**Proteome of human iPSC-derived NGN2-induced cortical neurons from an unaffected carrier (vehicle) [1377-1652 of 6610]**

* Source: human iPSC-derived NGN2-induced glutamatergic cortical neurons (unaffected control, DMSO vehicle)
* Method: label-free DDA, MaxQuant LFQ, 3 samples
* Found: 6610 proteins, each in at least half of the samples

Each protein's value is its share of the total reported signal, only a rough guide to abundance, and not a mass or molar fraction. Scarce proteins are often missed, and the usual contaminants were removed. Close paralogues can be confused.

SCYL1: 110 ppm; AHNAK: 110 ppm; EXOC4: 110 ppm; STX1A: 110 ppm; NCKAP1: 110 ppm; CAT: 110 ppm; MRPS10: 110 ppm; PRPF8: 110 ppm; EIF3F: 110 ppm; ZFHX3: 110 ppm; ARL8A: 110 ppm; NECAP1: 110 ppm; SNRNP70: 110 ppm; COX7C: 110 ppm; API5: 110 ppm; TNIK: 110 ppm; ENAH: 110 ppm; SF3A1: 110 ppm; NBEA: 110 ppm; PAPSS1: 110 ppm; CACNA2D1: 110 ppm; PAG1: 110 ppm; KPNA6: 110 ppm; ELAVL3: 110 ppm; ELAVL1: 110 ppm.
STAM2: 110 ppm; NDUFA6: 110 ppm; EIF5: 110 ppm; AGPAT1: 110 ppm; AIFM1: 110 ppm; EIF3H: 110 ppm; NUBP2: 110 ppm; TIMM44: 110 ppm; UQCRQ: 110 ppm; WDR47: 110 ppm; SNRNP40: 110 ppm; NSUN2: 110 ppm; H1-3: 110 ppm; RABEP2: 110 ppm; MCM6: 110 ppm; EIF2S2: 110 ppm; SNX6: 110 ppm; ANKFY1: 110 ppm; MVK: 110 ppm; NUDT2: 110 ppm; PLCB1: 110 ppm; CYB5R1: 110 ppm; LSM6: 110 ppm; GSR: 100 ppm; AGO2: 100 ppm.
ARHGAP17: 100 ppm; APEH: 100 ppm; AP1G2: 100 ppm; COPS4: 100 ppm; HM13: 100 ppm; YTHDF2: 100 ppm; SMC1A: 100 ppm; HINT3: 100 ppm; APP: 100 ppm; TUBA4A: 100 ppm; SCAPER: 100 ppm; ACO1: 100 ppm; MLLT11: 100 ppm; STRBP: 100 ppm; ABHD10: 100 ppm; NRP1: 100 ppm; CPSF2: 100 ppm; CSK: 100 ppm; GBF1: 100 ppm; GFUS: 100 ppm; MTX2: 100 ppm; SGTB: 100 ppm; TSPAN7: 100 ppm; LAMTOR2: 100 ppm; RO60: 100 ppm.
HUWE1: 100 ppm; ATP6V0D2: 100 ppm; DCTN4: 100 ppm; NCLN: 100 ppm; PODXL: 100 ppm; STT3A: 100 ppm; ARL10: 100 ppm; PYCR1: 100 ppm; PPP2R5E: 100 ppm; EIF3B: 100 ppm; NIT1: 100 ppm; SF3B1: 100 ppm; TMEM30A: 100 ppm; GCSH: 100 ppm; COX6A1: 100 ppm; SFXN3: 100 ppm; HINT2: 100 ppm; PIP4K2B: 100 ppm; AP1M1: 100 ppm; TSFM: 100 ppm; FMC1/LUC7L2: 100 ppm; HMGA2: 100 ppm; PMEL: 100 ppm; NCS1: 100 ppm; SV2A: 100 ppm.
ISYNA1: 100 ppm; SNX3: 100 ppm; OCIAD1: 100 ppm; USO1: 100 ppm; PPP5C: 99 ppm; SLIRP: 99 ppm; EIF3E: 99 ppm; FBLL1: 99 ppm; KPNA2: 99 ppm; RANGAP1: 99 ppm; ADISSP: 99 ppm; PABPC4: 99 ppm; ALDH9A1: 99 ppm; ALDH4A1: 99 ppm; MAIP1: 99 ppm; ESYT1: 99 ppm; PCNA: 99 ppm; ANXA7: 99 ppm; MAT2A: 98 ppm; HEXA: 98 ppm; EIF3I: 98 ppm; PSME4: 98 ppm; HADH: 98 ppm; ATP6V1D: 98 ppm; SEC11A: 98 ppm.
GUK1: 98 ppm; MAB21L2: 98 ppm; FNBP1L: 98 ppm; SUSD2: 98 ppm; PITHD1: 98 ppm; ALDH3A2: 98 ppm; KRT18: 97 ppm; SERPINE2: 97 ppm; DEK: 97 ppm; EIF3L: 97 ppm; TM7SF2: 97 ppm; KYAT3: 97 ppm; SRC: 97 ppm; MVD: 97 ppm; RHEB: 97 ppm; BPHL: 97 ppm; EPS15L1: 97 ppm; EIF4E: 97 ppm; HPRT1: 97 ppm; SEPHS1: 97 ppm; PDHX: 96 ppm; ADD3: 96 ppm; RABEP1: 96 ppm; EIF4G1: 96 ppm; ZYX: 96 ppm.
EBP: 96 ppm; DPY30: 96 ppm; EI24: 96 ppm; ALDH1B1: 96 ppm; ACTR10: 95 ppm; S100A11: 95 ppm; EIF3A: 95 ppm; SPTBN2: 95 ppm; ATL3: 95 ppm; GLRX5: 95 ppm; QARS1: 95 ppm; ZC3H14: 95 ppm; ENOPH1: 95 ppm; TIGAR: 94 ppm; UGP2: 94 ppm; MYO1C: 94 ppm; KLC2: 94 ppm; UBAP2L: 94 ppm; PSME2: 94 ppm; ADAR: 94 ppm; SNRPC: 94 ppm; GLMN: 94 ppm; NUDT5: 94 ppm; PRKACB: 93 ppm; PAK1: 93 ppm.
UBE2K: 93 ppm; ADSS2: 93 ppm; SRP72: 93 ppm; HMGN1: 93 ppm; CTBP2: 93 ppm; BCL2L13: 93 ppm; ACOT13: 93 ppm; SNRNP200: 93 ppm; OCRL: 93 ppm; IARS2: 93 ppm; ATAD3A: 93 ppm; SH3BP5L: 92 ppm; PNP: 92 ppm; LANCL2: 92 ppm; MRPL46: 92 ppm; PPFIA2: 92 ppm; SERPINI1: 92 ppm; LMNA: 92 ppm; WASF1: 92 ppm; GSTM2: 92 ppm; SF1: 92 ppm; HEBP2: 92 ppm; PPP3CA: 92 ppm; TRMT10C: 91 ppm; NRCAM: 91 ppm.
BSCL2: 91 ppm; ELMOD2: 91 ppm; NRXN1: 91 ppm; ARSA: 91 ppm; PPP1R1A: 91 ppm; ARHGAP1: 91 ppm; CCDC90B: 91 ppm; KRT19: 91 ppm; SNX12: 91 ppm; PPP1R2/PPP1R2B: 91 ppm; BIN1: 91 ppm; PRPSAP2: 91 ppm; WDR77: 91 ppm; ATP2C1: 91 ppm; LSS: 90 ppm; TP53I11: 90 ppm; ACSL3: 90 ppm; SBDS: 90 ppm; NGFR: 90 ppm; TOP2B: 90 ppm; ISLR2: 90 ppm; GET3: 90 ppm; TFRC: 90 ppm; OSBPL8: 90 ppm; MRPL1: 90 ppm.
PFKL: 90 ppm; LONP1: 90 ppm; ITPA: 89 ppm; FAF2: 89 ppm; SEC61B: 89 ppm; PPP1R11: 89 ppm; DAZAP1: 89 ppm; UBA6: 89 ppm; STK39: 89 ppm; CADM4: 89 ppm; THRAP3: 89 ppm; GPX1: 88 ppm; S100A10: 88 ppm; ABCE1: 88 ppm; RFC2: 88 ppm; HSPA13: 88 ppm; DDX23: 88 ppm; MIA3: 88 ppm; CTNND2: 88 ppm; H1-10: 88 ppm; NUP210: 88 ppm; COMT: 88 ppm; SORD: 88 ppm; SEMA3D: 87 ppm; CCAR1: 87 ppm.
ZNF207: 87 ppm; GCC1: 87 ppm, seen in 2 of 3; FAM98B: 87 ppm; RNMT: 87 ppm; TIMM13: 87 ppm; FAM162A: 87 ppm; CLIP2: 87 ppm; DUSP3: 87 ppm; PPIL3: 87 ppm; ALDH5A1: 87 ppm; HDLBP: 86 ppm; MAP2K5: 86 ppm; DST: 86 ppm; CDK5: 86 ppm; DNM2: 86 ppm; PMPCA: 86 ppm; PICALM: 86 ppm; COPS8: 86 ppm; CCDC88A: 86 ppm; TMEFF2: 85 ppm; PCCA: 85 ppm; PDXP: 85 ppm; BCLAF1: 85 ppm; UBXN1: 85 ppm; CAB39: 85 ppm.
MTDH: 85 ppm.